Title: Putative cell-division initiation protein (SAUSA300_1086) in Staphylococcus aureus [A0A0H2XER6]

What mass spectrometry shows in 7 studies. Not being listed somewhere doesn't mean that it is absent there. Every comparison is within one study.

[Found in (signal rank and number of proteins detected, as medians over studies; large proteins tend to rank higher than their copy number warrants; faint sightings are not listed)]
* cultured cells | no. 380 of 1400 (7 studies, 300 to 610)

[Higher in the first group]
* secreted proteins from Staphylococcus aureus USA300 LAC cultures grown in TSB; 16 h vs 3 h of growth: 2.1-fold (n=4)
* Staphylococcus aureus USA300 JE2 cultures in BHI broth; cefazolin (16 µg/mL) vs untreated: 2.2-fold (n=3)

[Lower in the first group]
* Staphylococcus aureus JE2 (MRSA) cultures grown on agar; growth in milk vs growth on BHI: 2.5-fold (n=5)
* Staphylococcus aureus JE2 (MRSA) cultures grown on agar; growth in milk vs growth on bovine serum: 3.3-fold (n=5)